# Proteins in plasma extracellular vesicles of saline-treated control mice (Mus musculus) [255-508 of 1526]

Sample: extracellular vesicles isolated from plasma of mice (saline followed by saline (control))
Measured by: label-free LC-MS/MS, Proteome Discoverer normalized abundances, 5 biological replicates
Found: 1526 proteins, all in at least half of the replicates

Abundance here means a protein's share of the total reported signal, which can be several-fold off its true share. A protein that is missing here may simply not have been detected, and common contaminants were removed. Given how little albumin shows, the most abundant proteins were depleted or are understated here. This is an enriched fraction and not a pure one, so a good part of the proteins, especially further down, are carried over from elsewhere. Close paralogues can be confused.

| gene name | accession | share (%) | detected in |
| --- | --- | --- | --- |
| Prnp | P04925 | 0.028 | 5/5 |
| Pmm2 | Q9Z2M7 | 0.027 | 5/5 |
| C9 | P06683 | 0.027 | 5/5 |
| Mbl2 | P41317 | 0.027 | 5/5 |
| Ube2l3 | P68037 | 0.027 | 5/5 |
| Spink5 | Q148R4 | 0.027 | 5/5 |
| Postn | Q62009 | 0.026 | 5/5 |
| Tnni3 | P48787 | 0.026 | 5/5 |
| Ipo7 | Q9EPL8 | 0.026 | 5/5 |
| Sult1a1 | E9QNL5 | 0.026 | 5/5 |
| Mybpc2 | Q5XKE0 | 0.026 | 5/5 |
| Rdx | P26043 | 0.026 | 5/5 |
| Gm8251 | A0A571BEV2 | 0.026 | 5/5 |
| Serpinf2 | Q61247 | 0.025 | 5/5 |
| Camp | P51437 | 0.025 | 5/5 |
| Lancl1 | O89112 | 0.025 | 5/5 |
| Capn1 | O35350 | 0.025 | 5/5 |
| Bin1 | Q6P1B9 | 0.024 | 5/5 |
| Chmp2a | Q9DB34 | 0.024 | 5/5 |
| Mapre2 | E9Q6X0 | 0.024 | 5/5 |
| Sfpq | Q8VIJ6 | 0.024 | 5/5 |
| Tppp3 | Q9CRB6 | 0.024 | 5/5 |
| Rps8 | P62242 | 0.024 | 5/5 |
| Papln | Q9EPX2 | 0.024 | 5/5 |
| Serpina3k | P07759 | 0.024 | 5/5 |
| Fyb1 | O35601 | 0.024 | 5/5 |
| Lrrc59 | Q922Q8 | 0.024 | 5/5 |
| Lrrc47 | Q505F5 | 0.024 | 5/5 |
| Pacs1 | Q8K212 | 0.023 | 5/5 |
| Map2k4 | P47809 | 0.023 | 5/5 |
| Fn3krp | Q8K274 | 0.023 | 5/5 |
| Rars1 | Q9D0I9 | 0.023 | 5/5 |
| Ddx1 | Q91VR5 | 0.023 | 5/5 |
| Ehhadh | Q9DBM2 | 0.022 | 5/5 |
| Retn | Q99P87 | 0.022 | 5/5 |
| Cyp2c29 | Q64458 | 0.022 | 5/5 |
| Qsox1 | Q8BND5 | 0.022 | 5/5 |
| Igkv6-13 | A0A075B5N7 | 0.022 | 5/5 |
| Col6a1 | Q04857 | 0.022 | 5/5 |
| Actn2 | Q9JI91 | 0.022 | 5/5 |
| Plekhf2 | Q91WB4 | 0.022 | 5/5 |
| Sparcl1 | P70663 | 0.022 | 5/5 |
| Hdgf | P51859 | 0.022 | 5/5 |
| Ehd2 | Q8BH64 | 0.021 | 5/5 |
| Rpl7a | P12970 | 0.021 | 5/5 |
| Acsl1 | P41216 | 0.021 | 5/5 |
| Rpl12 | P35979 | 0.021 | 5/5 |
| Rps6ka3 | P18654 | 0.021 | 5/5 |
| Pak2 | Q8CIN4 | 0.021 | 5/5 |
| Hnrnpd | Q60668 | 0.021 | 5/5 |
| Prkaca | P05132 | 0.021 | 5/5 |
| Rpl9 | P51410 | 0.021 | 5/5 |
| Proc | P33587 | 0.021 | 5/5 |
| Abcf1 | Q6P542 | 0.02 | 5/5 |
| Upf2 | A2AT37 | 0.02 | 5/5 |
| Epb42 | P49222 | 0.02 | 5/5 |
| Marcks | P26645 | 0.02 | 5/5 |
| Ambp | Q07456 | 0.02 | 5/5 |
| Cald1 | E9QA16 | 0.02 | 5/5 |
| Psma7 | Q9Z2U0 | 0.02 | 5/5 |
| Ufd1 | P70362 | 0.02 | 5/5 |
| Lect2 | O88803 | 0.02 | 5/5 |
| Fn3k | Q9ER35 | 0.02 | 5/5 |
| Gpld1 | Q8VCU2 | 0.02 | 5/5 |
| Serpind1 | P49182 | 0.019 | 5/5 |
| Adamdec1 | Q9R0X2 | 0.019 | 5/5 |
| Slpi | E9Q748 | 0.019 | 5/5 |
| Tmt1b | Q9DD20 | 0.019 | 5/5 |
| Ephx1 | Q9D379 | 0.019 | 5/5 |
| Tnnt3 | A0A0R4J1B1 | 0.019 | 5/5 |
| Myh4 | Q5SX39 | 0.019 | 5/5 |
| Nploc4 | P60670 | 0.019 | 5/5 |
| Gstt1 | Q64471 | 0.018 | 5/5 |
| Pdap1 | Q3UHX2 | 0.018 | 5/5 |
| Picalm | Q7M6Y3 | 0.018 | 5/5 |
| Antxr1 | Q9CZ52 | 0.018 | 5/5 |
| Rab14 | Q91V41 | 0.018 | 5/5 |
| Arrb1 | Q8BWG8 | 0.018 | 5/5 |
| Hpx | Q91X72 | 0.018 | 5/5 |
| Hspa14 | Q99M31 | 0.018 | 5/5 |
| Cct3 | P80318 | 0.018 | 5/5 |
| S100a8 | P27005 | 0.018 | 5/5 |
| Rps15a | P62245 | 0.018 | 5/5 |
| Rrbp1 | Q99PL5 | 0.018 | 5/5 |
| Pon1 | P52430 | 0.018 | 5/5 |
| Hspa5 | P20029 | 0.018 | 5/5 |
| Pdcd10 | Q8VE70 | 0.017 | 5/5 |
| Idh1 | O88844 | 0.017 | 5/5 |
| C1qc | Q02105 | 0.017 | 5/5 |
| Khsrp | Q3U0V1 | 0.017 | 5/5 |
| Chad | O55226 | 0.017 | 5/5 |
| Mesd | Q9ERE7 | 0.017 | 5/5 |
| Macrod1 | Q922B1 | 0.017 | 5/5 |
| Rps7 | P62082 | 0.017 | 5/5 |
| Vta1 | Q9CR26 | 0.017 | 5/5 |
| Prelp | Q9JK53 | 0.017 | 5/5 |
| Rnf114 | Q9ET26 | 0.017 | 5/5 |
| Rpl22 | P67984 | 0.017 | 5/5 |
| Tcn2 | O88968 | 0.017 | 5/5 |
| Pabpc4 | A3KFU5 | 0.017 | 5/5 |
| Sult1d1 | Q3UZZ6 | 0.017 | 5/5 |
| Exoc4 | O35382 | 0.016 | 5/5 |
| Dcun1d1 | Q9QZ73 | 0.016 | 5/5 |
| Igkv19-93 | A0A0G2JFZ3 | 0.016 | 5/5 |
| Fus | P56959 | 0.016 | 5/5 |
| Chmp1a | Q921W0 | 0.016 | 5/5 |
| Nmt1 | O70310 | 0.016 | 5/5 |
| Cnp | P16330 | 0.016 | 5/5 |
| Pla1a | Q8VI78 | 0.016 | 5/5 |
| Mki67 | E9PVX6 | 0.016 | 5/5 |
| Dtd1 | Q9DD18 | 0.016 | 5/5 |
| C8a | Q8K182 | 0.016 | 5/5 |
| Rps3 | P62908 | 0.016 | 5/5 |
| H1-2 | P15864 | 0.016 | 5/5 |
| Cavin2 | Q63918 | 0.016 | 5/5 |
| Tnik | P83510 | 0.016 | 5/5 |
| Slc27a2 | O35488 | 0.016 | 5/5 |
| Dars1 | Q922B2 | 0.015 | 5/5 |
| Mmp2 | P33434 | 0.015 | 5/5 |
| Hnrnpab | Q99020 | 0.015 | 5/5 |
| Cdc42 | P60766 | 0.015 | 5/5 |
| C5 | P06684 | 0.015 | 5/5 |
| Igkv12-41 | P01635 | 0.015 | 5/5 |
| Apom | Q9Z1R3 | 0.015 | 5/5 |
| Myl6 | A0A1W2P6F6 | 0.014 | 5/5 |
| F13b | Q07968 | 0.014 | 5/5 |
| Hmgcs2 | P54869 | 0.014 | 5/5 |
| Snx29 | Q9D3S3 | 0.014 | 5/5 |
| Lars1 | Q8BMJ2 | 0.014 | 5/5 |
| Gpx3 | P46412 | 0.014 | 5/5 |
| Myo9b | Q9QY06 | 0.014 | 5/5 |
| Npm1 | Q61937 | 0.014 | 5/5 |
| Ddx5 | Q61656 | 0.014 | 5/5 |
| H2-Q4 | Q8HWB2 | 0.014 | 5/5 |
| Slc25a3 | Q8VEM8 | 0.014 | 5/5 |
| Trank1 | Q8BV79 | 0.014 | 5/5 |
| Inhca | Q9DBD0 | 0.014 | 5/5 |
| Cdh1 | P09803 | 0.014 | 5/5 |
| Coro1a | O89053 | 0.014 | 5/5 |
| Add1 | Q9QYC0 | 0.014 | 5/5 |
| Oaf | Q8QZR4 | 0.014 | 5/5 |
| Rpl5 | P47962 | 0.013 | 5/5 |
| Etf1 | Q8BWY3 | 0.013 | 5/5 |
| Tbc1d24 | Q3UUG6 | 0.013 | 5/5 |
| Gpx1 | P11352 | 0.013 | 5/5 |
| Ugdh | O70475 | 0.013 | 5/5 |
| Rps14 | P62264 | 0.013 | 5/5 |
| Cxcl12 | P40224 | 0.013 | 5/5 |
| Bzw1 | Q9CQC6 | 0.013 | 5/5 |
| Smap1 | Q91VZ6 | 0.013 | 5/5 |
| Lcp2 | Q60787 | 0.013 | 5/5 |
| Igkv1-88 | A0A140T8N1 | 0.013 | 5/5 |
| Myh6 | Q02566 | 0.013 | 5/5 |
| Chmp3 | Q9CQ10 | 0.013 | 5/5 |
| Btf3l4 | Q9CQH7 | 0.013 | 5/5 |
| Igkv8-30 | A0A140T8M3 | 0.013 | 5/5 |
| Kif5b | Q61768 | 0.013 | 5/5 |
| Jup | Q02257 | 0.013 | 5/5 |
| Stk24 | Q99KH8 | 0.013 | 5/5 |
| Cyp2a5 | P20852 | 0.013 | 4/5 |
| Bin2 | D3Z6Q9 | 0.013 | 5/5 |
| Sars1 | P26638 | 0.013 | 5/5 |
| Adh1 | P00329 | 0.012 | 5/5 |
| Acp5 | Q05117 | 0.012 | 5/5 |
| Prpsap1 | B1AT82 | 0.012 | 5/5 |
| Oas3 | Q8VI93 | 0.012 | 5/5 |
| Carhsp1 | Q9CR86 | 0.012 | 5/5 |
| C8b | Q8BH35 | 0.012 | 5/5 |
| Isg15 | Q64339 | 0.012 | 5/5 |
| Syne1 | Q6ZWR6 | 0.012 | 5/5 |
| Cul4a | Q3TCH7 | 0.012 | 5/5 |
| Eif3b | Q8JZQ9 | 0.012 | 5/5 |
| Ltbp1 | Q8CG19 | 0.012 | 5/5 |
| Iars1 | Q8BU30 | 0.012 | 5/5 |
| Cab39 | Q06138 | 0.012 | 5/5 |
| Ampd3 | O08739 | 0.011 | 5/5 |
| Aimp1 | P31230 | 0.011 | 5/5 |
| Ifi211 | P0DOV1 | 0.011 | 5/5 |
| Myl11 | P97457 | 0.011 | 5/5 |
| Sarnp | Q9D1J3 | 0.011 | 5/5 |
| Kras | P32883 | 0.011 | 5/5 |
| Eif4e | P63073 | 0.011 | 5/5 |
| Igkv8-24 | A0A140T8P5 | 0.011 | 5/5 |
| Map4 | P27546 | 0.011 | 5/5 |
| Arfgap2 | Q99K28 | 0.011 | 5/5 |
| Septin7 | E9Q1G8 | 0.011 | 5/5 |
| Ccdc43 | Q9CR29 | 0.011 | 5/5 |
| Tardbp | Q921F2 | 0.011 | 5/5 |
| Edf1 | Q9JMG1 | 0.011 | 5/5 |
| Rps18 | P62270 | 0.011 | 5/5 |
| F10 | O88947 | 0.011 | 5/5 |
| Manf | Q80ZP8 | 0.011 | 5/5 |
| Src | P05480 | 0.011 | 5/5 |
| Was | P70315 | 0.011 | 5/5 |
| Septin11 | Q8C1B7 | 0.011 | 5/5 |
| Ap3d1 | O54774 | 0.011 | 5/5 |
| Syk | P48025 | 0.011 | 5/5 |
| Ubxn4 | Q8VCH8 | 0.011 | 5/5 |
| Wdr37 | Q8CBE3 | 0.011 | 5/5 |
| Lpl | P11152 | 0.011 | 5/5 |
| Pltp | P55065 | 0.011 | 5/5 |
| Rps25 | P62852 | 0.011 | 5/5 |
| Naa10 | B1AUY8 | 0.011 | 5/5 |
| Tomm34 | Q9CYG7 | 0.011 | 5/5 |
| Ppid | Q9CR16 | 0.01 | 5/5 |
| Dnaja1 | P63037 | 0.01 | 5/5 |
| Cct4 | P80315 | 0.01 | 5/5 |
| Eif2a | Q8BJW6 | 0.01 | 5/5 |
| Hnrnpl | G5E924 | 0.01 | 5/5 |
| Ate1 | A0A1L1SQ41 | 0.01 | 5/5 |
| Cyp3a11 | Q64459 | 0.01 | 5/5 |
| Adss1 | P28650 | 0.01 | 5/5 |
| Rbm3 | O89086 | 0.01 | 5/5 |
| Etfb | Q9DCW4 | 0.01 | 5/5 |
| St13 | Q99L47 | 0.01 | 5/5 |
| Adam10 | O35598 | 0.01 | 5/5 |
| Ttr | P07309 | 0.01 | 5/5 |
| Coro1c | Q9WUM4 | 0.0099 | 5/5 |
| Eif2ak2 | Q03963 | 0.0099 | 5/5 |
| Slfn14 | V9GXG1 | 0.0099 | 5/5 |
| Metap1 | Q8BP48 | 0.0098 | 5/5 |
| Prdx2 | Q61171 | 0.0098 | 5/5 |
| Pzp | Q61838 | 0.0097 | 5/5 |
| Eif3d | O70194 | 0.0096 | 5/5 |
| Rps2 | P25444 | 0.0096 | 5/5 |
| Cxcl5 | P50228 | 0.0096 | 5/5 |
| Eif1 | P48024 | 0.0096 | 5/5 |
| Igfbp7 | Q61581 | 0.0095 | 5/5 |
| P01671 | P01671 | 0.0095 | 5/5 |
| Septin2 | P42208 | 0.0095 | 5/5 |
| Rab21 | P35282 | 0.0094 | 5/5 |
| Spon1 | Q8VCC9 | 0.0094 | 5/5 |
| Flna | Q8BTM8 | 0.0094 | 5/5 |
| Pip4k2c | Q91XU3 | 0.0094 | 5/5 |
| Rnase4 | Q9JJH1 | 0.0093 | 5/5 |
| Snrpf | P62307 | 0.0093 | 5/5 |
| Hdlbp | Q8VDJ3 | 0.0093 | 5/5 |
| Dtd2 | Q8BHA3 | 0.0093 | 5/5 |
| Pcbp1 | P60335 | 0.0092 | 5/5 |
| Eif3a | P23116 | 0.0092 | 5/5 |
| Cnbp | A0A0N4SVS6 | 0.0092 | 5/5 |
| Pdgfa | Q99L56 | 0.0092 | 5/5 |
| C1ra | Q8CG16 | 0.0091 | 5/5 |
| Ddx19a | Q61655 | 0.0091 | 5/5 |
| Plxdc2 | Q9DC11 | 0.009 | 5/5 |
| Fmo5 | P97872 | 0.009 | 5/5 |
| Hpse | Q6YGZ1 | 0.0089 | 5/5 |
| Ifrd2 | Q9D8U0 | 0.0088 | 5/5 |
| Mtdh | Q80WJ7 | 0.0088 | 5/5 |
| Cbr1 | P48758 | 0.0088 | 5/5 |
| Crp | P14847 | 0.0088 | 5/5 |
| Naa15 | G3X8Y3 | 0.0087 | 5/5 |
| Rps19 | Q9CZX8 | 0.0087 | 5/5 |
| Tkt | P40142 | 0.0087 | 5/5 |